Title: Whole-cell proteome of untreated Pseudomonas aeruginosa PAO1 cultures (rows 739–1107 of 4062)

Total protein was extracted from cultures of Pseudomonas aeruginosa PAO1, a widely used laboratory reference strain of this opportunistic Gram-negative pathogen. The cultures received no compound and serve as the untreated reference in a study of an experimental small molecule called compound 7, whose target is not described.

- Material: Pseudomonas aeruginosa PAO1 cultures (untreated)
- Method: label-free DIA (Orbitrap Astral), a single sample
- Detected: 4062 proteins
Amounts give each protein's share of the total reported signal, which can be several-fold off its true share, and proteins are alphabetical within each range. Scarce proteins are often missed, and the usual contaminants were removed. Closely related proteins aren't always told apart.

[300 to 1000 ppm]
- dcd dCTP deaminase
- fbp Fructose-1,6-bisphosphatase class 1
- ftnA Bacterial ferritin
- ggt Glutathione hydrolase proenzyme
- glmS Glutamine--fructose-6-phosphate aminotransferase [isomerizing]
- hfq RNA-binding protein Hfq
- ilvH Acetolactate synthase small subunit
- ispB Octaprenyl diphosphate synthase
- PA0179 Probable two-component response regulator
- PA0937 DUF2058 domain-containing protein
- PA2491 Probable oxidoreductase
- PA2555 Probable AMP-binding enzyme
- PA2823 Uncharacterized protein
- PA2826 Glutathione peroxidase
- PA2990 Probable phosphodiesterase
- PA3347 STAS domain-containing protein
- PA3694 Lipoprotein
- PA3924 Probable medium-chain acyl-CoA ligase
- PA4454 Mce/MlaD domain-containing protein
- PA4624 POTRA domain-containing protein
- PA4642 Aminopeptidase
- PA5137 Solute-binding protein family 3/N-terminal domain-containing protein
- parE DNA topoisomerase 4 subunit B
- pepN Aminopeptidase N
- phzD2 Phenazine biosynthesis protein PhzD2
- pilG Protein PilG
- pilO Type IV pilus inner membrane component PilO
- piuA Probable TonB-dependent siderophore receptor PiuA
- purU1 Formyltetrahydrofolate deformylase
- pyrE Orotate phosphoribosyltransferase
- ribB 3,4-dihydroxy-2-butanone 4-phosphate synthase
- spoOJ Probable chromosome-partitioning protein ParB
- tonB Protein TonB
- trpS Tryptophan--tRNA ligase

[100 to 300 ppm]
- aguA Agmatine deiminase
- alkT Rubredoxin-NAD(+) reductase
- amiB ATP-dependent protease ATP-binding subunit-like protein AmiB
- amiC Aliphatic amidase expression-regulating protein
- amn AMP nucleosidase
- aotP Arginine/ornithine transport ATP-binding protein AotP
- apaG Protein ApaG
- argB Acetylglutamate kinase
- argC N-acetyl-gamma-glutamyl-phosphate reductase
- argH Argininosuccinate lyase
- argJ Arginine biosynthesis bifunctional protein ArgJ
- aroB 3-dehydroquinate synthase
- astE Succinylglutamate desuccinylase
- betB NAD/NADP-dependent betaine aldehyde dehydrogenase
- cbrB Alginate biosynthesis transcriptional regulatory protein AlgB
- cca Multifunctional CCA protein
- ccmH Cytochrome c-type biogenesis protein CcmH
- cheB1 Protein-glutamate methylesterase/protein-glutamine glutaminase 1
- cheR1 Chemotaxis protein methyltransferase 1
- cheZ Protein phosphatase CheZ
- chpA Chemotaxis protein CheA
- chpC Probable chemotaxis protein
- cioA Cyanide insensitive terminal oxidase
- clpV1 AAA+ ATPase ClpV1
- coaE Dephospho-CoA kinase
- cobW Zinc chaperone CobW
- coq7 3-demethoxyubiquinol 3-hydroxylase
- cpo Chloroperoxidase
- ctpM Methyl-accepting chemotaxis protein CtpM
- cysH Adenosine 5'-phosphosulfate reductase
- cysM Cysteine synthase B
- dctQ C4-dicarboxylate TRAP transporter small permease protein DctQ
- dgcA DgcA, Dimethylglycine catabolism
- dhcA 3-oxoadipate CoA-transferase
- dsbA Thiol:disulfide interchange protein DsbA
- eda 2-dehydro-3-deoxy-phosphogluconate aldolase
- era GTPase Era
- erdR Response regulator ErdR
- estA Esterase EstA
- fabF1 3-oxoacyl-[acyl-carrier-protein] synthase 2
- fadA 3-ketoacyl-CoA thiolase
- fadD2 Long-chain-fatty-acid--CoA ligase
- fdnG Formate dehydrogenase-O, major subunit
- fdnH Formate dehydrogenase iron-sulfur subunit
- fdnI Nitrate-inducible formate dehydrogenase, gamma subunit
- fimW Cyclic-di-GMP receptor FimW
- fklB Peptidyl-prolyl cis-trans isomerase
- fleN Antiactivator FleN
- flgM Negative regulator of flagellin synthesis
- fliN Flagellar motor switch protein FliN
- folD Bifunctional protein FolD
- folE2 GTP cyclohydrolase 1 2
- fumC2 Fumarate hydratase class II 2
- gacA Response regulator GacA
- gap Glyceraldehyde-3-phosphate dehydrogenase
- gatC Glutamyl-tRNA(Gln) amidotransferase subunit C
- gbcA Glycine betaine monooxygenase oxygenase subunit
- gcd Glucose dehydrogenase
- gcvT Aminomethyltransferase
- gloA Lactoylglutathione lyase
- gloA1 Lactoylglutathione lyase
- glpK2 Glycerol kinase 2
- glyA1 Serine hydroxymethyltransferase 1
- gmhA Phosphoheptose isomerase
- hemC Porphobilinogen deaminase
- hemF Oxygen-dependent coproporphyrinogen-III oxidase
- hisB Imidazoleglycerol-phosphate dehydratase
- hisD Histidinol dehydrogenase
- hisF1 Imidazole glycerol phosphate synthase subunit hisF1
- hisZ ATP phosphoribosyltransferase regulatory subunit
- hldE Bifunctional protein HldE
- hom Homoserine dehydrogenase
- hscA Chaperone protein HscA homolog
- hslV ATP-dependent protease subunit HslV
- hutC Histidine utilization repressor
- hutF Formimidoylglutamate deiminase
- hutG N-formylglutamate deformylase
- hutH Histidine ammonia-lyase
- iscA Iron-binding protein IscA
- kdsD Arabinose 5-phosphate isomerase KdsD
- lasB Elastase
- lepA Elongation factor 4
- leuD 3-isopropylmalate dehydratase small subunit
- lexA LexA repressor
- lgt Phosphatidylglycerol--prolipoprotein diacylglyceryl transferase
- lipB Octanoyltransferase
- liuC 3-methylglutaconyl-CoA hydratase
- lldD L-lactate dehydrogenase
- lnt Apolipoprotein N-acyltransferase
- lolA Outer-membrane lipoprotein carrier protein
- lysA Diaminopimelate decarboxylase
- map Methionine aminopeptidase
- mcpK Methyl-accepting chemotaxis protein McpK
- metH Methionine synthase
- metN2 Methionine import ATP-binding protein MetN 2
- metZ O-succinylhomoserine sulfhydrylase
- mexH Probable Resistance-Nodulation-Cell Division (RND) efflux membrane fusion protein
- mfd Transcription-repair-coupling factor
- minC Probable septum site-determining protein MinC
- mnmA tRNA-specific 2-thiouridylase MnmA
- moaC Cyclic pyranopterin monophosphate synthase
- motB Chemotaxis protein MotB
- mucB Sigma factor AlgU regulatory protein MucB
- mupP N-acetylmuramic acid 6-phosphate phosphatase
- murD UDP-N-acetylmuramoylalanine--D-glutamate ligase
- murF UDP-N-acetylmuramoyl-tripeptide--D-alanyl-D-alanine ligase
- murG UDP-N-acetylglucosamine--N-acetylmuramyl-(pentapeptide) pyrophosphoryl-undecaprenol N-acetylglucosamine transferase
- mutL DNA mismatch repair protein MutL
- mutM Formamidopyrimidine-DNA glycosylase
- nadK NAD kinase
- narG nitrate reductase (quinone)
- Nbe07g15480.2
- Nbe17g11540.1
- norB Nitric oxide reductase subunit B
- np20 Transcriptional regulator np20
- nqrC Na(+)-translocating NADH-quinone reductase subunit C
- nrdJa Vitamin B12-dependent ribonucleotide reductase
- nrdJb ribonucleoside-diphosphate reductase
- obg GTPase Obg
- ohrR OhrR
- orn Oligoribonuclease
- PA0011 Probable 2-OH-lauroyltransferase
- PA0040 POTRA domain-containing protein
- PA0068 Uncharacterized protein
- PA0102 Carbonic anhydrase
- PA0126 Lipoprotein
- PA0128 Protein YjdM
- PA0177 Chemotaxis protein CheW
- PA0268 Probable transcriptional regulator
- PA0359 Multidrug transporter
- PA0371 Insulinase family protein
- PA0372 Probable zinc protease
- PA0387 dITP/XTP pyrophosphatase
- PA0462 Retropepsin-like aspartic endopeptidase domain-containing protein
- PA0468 Virginiamycin B lyase
- PA0469 PPM-type phosphatase domain-containing protein
- PA0484 Glycine cleavage system transcriptional repressor
- PA0541 Cytochrome c
- PA0604 Probable binding protein component of ABC transporter
- PA0704 Probable amidase
- PA0746 Cyclohexane-1-carbonyl-CoA dehydrogenase
- PA0758 HDOD domain-containing protein
- PA0759 Folate-binding protein
- PA0832 Metallo-beta-lactamase domain-containing protein
- PA0891 Succinylglutamate desuccinylase/Aspartoacylase catalytic domain-containing protein
- PA0900 Topoisomerase II
- PA0918 Cytochrome b561
- PA0919 Bacterial virulence domain-containing protein
- PA0953 Probable thioredoxin
- PA1009 Glycine cleavage system transcriptional repressor
- PA1033 Probable glutathione S-transferase
- PA1035 Water stress and hypersensitive response domain-containing protein
- PA1064 Lipoprotein
- PA1069 Tetratricopeptide repeat protein
- PA1127 Probable oxidoreductase
- PA1171 Probable transglycolase
- PA1327 Serine protease
- PA1404 Uncharacterized protein
- PA1440 YecA family protein
- PA1550 FixH family protein
- PA1597 Dienelactone hydrolase domain-containing protein
- PA1618 Putative esterase PA1618
- PA1673 Bacteriohemerythrin
- PA1745 Lipoprotein
- PA1748 Probable enoyl-CoA hydratase/isomerase
- PA1750 Phospho-2-dehydro-3-deoxyheptonate aldolase
- PA1753 UspA domain-containing protein
- PA1766 ATP-grasp domain-containing protein
- PA1828 Probable short-chain dehydrogenase
- PA1969 Peptidase inhibitor I78 family protein
- PA1997 Probable AMP-binding enzyme
- PA2040 Probable glutamine synthetase
- PA2323 Probable glyceraldehyde-3-phosphate dehydrogenase
- PA2433 Secreted protein
- PA2453 Lipoprotein YgdI/YgdR-like SH3-like domain-containing protein
- PA2475 Probable cytochrome P450
- PA2537 Probable acyltransferase
- PA2566 FAD/NAD(P)-binding domain-containing protein
- PA2582 ProQ/FinO domain-containing protein
- PA2631 Probable acetyl transferase
- PA2659 PepSY domain-containing protein
- PA2699 Amidohydrolase 3 domain-containing protein
- PA2817 Dehydrogenase
- PA2820 Uncharacterized protein
- PA2867 Probable chemotaxis transducer
- PA2957 Probable transcriptional regulator
- PA3003 Peptidoglycan-binding protein CsiV
- PA3012 DUF1653 domain-containing protein
- PA3021 Lysozyme inhibitor LprI-like N-terminal domain-containing protein
- PA3128 Probable short-chain dehydrogenase
- PA3187 Probable ATP-binding component of ABC transporter
- PA3200 Polymerase/histidinol phosphatase N-terminal domain-containing protein
- PA3214 ABC-type transport auxiliary lipoprotein component domain-containing protein
- PA3234 Cation/acetate symporter ActP
- PA3256 Probable oxidoreductase
- PA3286 Beta-ketodecanoyl-[acyl-carrier-protein] synthase
- PA3330 Probable short chain dehydrogenase
- PA3409 Probable transmembrane sensor
- PA3415 Dihydrolipoamide acetyltransferase component of pyruvate dehydrogenase complex
- PA3441 Probable molybdopterin-binding protein
- PA3455 Polyphosphate:AMP phosphotransferase
- PA3496 Leucyl-tRNA synthetase
- PA3598 CN hydrolase domain-containing protein
- PA3611 Secreted protein
- PA3614 MBL fold metallo-hydrolase
- PA3615 AMP nucleosidase
- PA3641 Probable amino acid permease
- PA3690 P-type Zn(2+) transporter
- PA3753 Uncharacterized protein PA3753
- PA3848 C4-dicarboxylate ABC transporter substrate-binding protein
- PA3858 Probable amino acid-binding protein
- PA3923 DUF1302 domain-containing protein
- PA3931 Methionine ABC transporter substrate-binding protein
- PA3938 Probable periplasmic taurine-binding protein
- PA3965 Probable transcriptional regulator
- PA4017 Oxidoreductase
- PA4026 Probable acetyltransferase
- PA4064 Probable ATP-binding component of ABC transporter
- PA4068 Probable epimerase
- PA4079 Probable dehydrogenase
- PA4181 B3/B4 tRNA-binding domain-containing protein
- PA4218 Probable transporter
- PA4292 Phosphate transporter
- PA4328 UspA domain-containing protein
- PA4349 Acyl-CoA dehydrogenase
- PA4388 Uncharacterized protein
- PA4456 Intermembrane phospholipid transport system ATP-binding protein MlaF
- PA4474 Metalloprotease TldD
- PA4489 Alpha-2-macroglobulin homolog
- PA4497 Tripeptide-binding protein
- PA4506 ABC-type dipeptide transporter
- PA4533 FAD/FMN-containing dehydrogenase
- PA4558 Peptidyl-prolyl cis-trans isomerase
- PA4564 CreA protein
- PA4604 CobW C-terminal domain-containing protein
- PA4608 Cyclic diguanosine monophosphate-binding protein PA4608
- PA4625 Filamentous haemagglutinin FhaB/tRNA nuclease CdiA-like TPS domain-containing protein
- PA4702 Pentapeptide repeat-containing protein
- PA4735 DUF748 domain-containing protein
- PA4793 DUF4136 domain-containing protein
- PA4880 ferroxidase
- PA4960 Phosphoserine phosphatase
- PA5032 Probable transcriptional regulator
- PA5080 Proline iminopeptidase
- PA5096 Probable binding protein component of ABC transporter
- PA5138 Solute-binding protein family 3/N-terminal domain-containing protein
- PA5152 Probable ATP-binding component of ABC transporter
- PA5220 Uncharacterized protein
- PA5257 HemY N-terminal domain-containing protein
- PA5279 DUF484 family protein
- PA5333 DUF4870 domain-containing protein
- PA5335 YicC family protein
- PA5343 NAD-dependent epimerase/dehydratase domain-containing protein
- PA5378 ABC-type glycine betaine transport system substrate-binding domain-containing protein
- PA5397 4-vinyl reductase 4VR domain-containing protein
- PA5414 Uncharacterized protein
- PA5441 Outer membrane assembly lipoprotein YfiO
- PA5521 Probable short-chain dehydrogenase
- PA5523 Probable aminotransferase
- parC DNA topoisomerase 4 subunit A
- pauA Pimeloyl-CoA synthetase
- pcnB Poly(A) polymerase I
- pdxH Pyridoxine/pyridoxamine 5'-phosphate oxidase
- pelC PelC
- phaC1 Poly(3-hydroxyalkanoic acid) synthase 1
- phzM Phenazine-1-carboxylate N-methyltransferase
- pilF Type IV pilus assembly protein PilF
- pilR Response regulator protein PilR
- piuC PKHD-type hydroxylase PiuC
- pmbA PmbA protein
- pmpR Transcriptional regulatory protein PmpR
- pncB1 Nicotinate phosphoribosyltransferase 1
- pntAA NAD(P) transhydrogenase subunit alpha part 1
- ppc Phosphoenolpyruvate carboxylase
- ppiA Peptidyl-prolyl cis-trans isomerase A
- pqsD Anthraniloyl-CoA anthraniloyltransferase
- pqsE 2-aminobenzoylacetyl-CoA thioesterase
- prfB Peptide chain release factor 2
- prlC oligopeptidase A
- proA Gamma-glutamyl phosphate reductase
- proB Glutamate 5-kinase
- proC Pyrroline-5-carboxylate reductase
- pslA PslA
- pslC dTDP-Rha:alpha-D-Gal-diphosphoundecaprenol alpha-1,3-rhamnosyltransferase
- pslG PslG
- pslI PslI
- psrA Transcriptional regulator PsrA
- pstS Phosphate-binding protein PstS
- pta Phosphate acetyltransferase
- purB Adenylosuccinate lyase
- purK N5-carboxyaminoimidazole ribonucleotide synthase
- purT Formate-dependent phosphoribosylglycinamide formyltransferase
- purU2 Formyltetrahydrofolate deformylase
- pyrB Aspartate carbamoyltransferase catalytic subunit
- pyrD Dihydroorotate dehydrogenase (quinone)
- pyrH Uridylate kinase
- rapA RNA polymerase-associated protein RapA
- relA GTP pyrophosphokinase
- rimP Ribosome maturation factor RimP
- rlmB 23S rRNA (guanosine-2'-O-)-methyltransferase RlmB
- rluB Ribosomal large subunit pseudouridine synthase B
- rmlC dTDP-4-dehydrorhamnose 3,5-epimerase
- rnr Ribonuclease R
- rpiA Ribose-5-phosphate isomerase A
- rpoN RNA polymerase sigma-54 factor
- rpoS RNA polymerase sigma factor RpoS
- rsfS Ribosomal silencing factor RsfS
- rsmG Ribosomal RNA small subunit methyltransferase G
- rsmH Ribosomal RNA small subunit methyltransferase H
- selD Selenide, water dikinase
- slyX Protein SlyX homolog
- soxB Sarcosine oxidase subunit beta
- speA Biosynthetic arginine decarboxylase
- speE1 Polyamine aminopropyltransferase 1
- spuG Polyamine transport protein PotH
- sspA Stringent starvation protein A
- sspB Stringent starvation protein B
- sstT Serine/threonine transporter SstT
- suhB Nus factor SuhB
- thiD hydroxymethylpyrimidine kinase
- thiG Thiazole synthase
- tlpQ Methyl-accepting chemotaxis protein TlpQ
- topA DNA topoisomerase 1
- tpiA Triosephosphate isomerase
- trkA Trk system potassium uptake protein TrkA
- trxB1 Thioredoxin reductase
- ubiC Probable chorismate pyruvate-lyase
- ubiK Ubiquinone biosynthesis accessory factor UbiK
- ung Uracil-DNA glycosylase
- uvrA UvrABC system protein A
- uvrB UvrABC system protein B
- waaG UDP-glucose:(Heptosyl) LPS alpha 1,3-glucosyltransferase WaaG
- wbpM Nucleotide sugar epimerase/dehydratase WbpM
- xthA Exodeoxyribonuclease III
- zwf Glucose-6-phosphate 1-dehydrogenase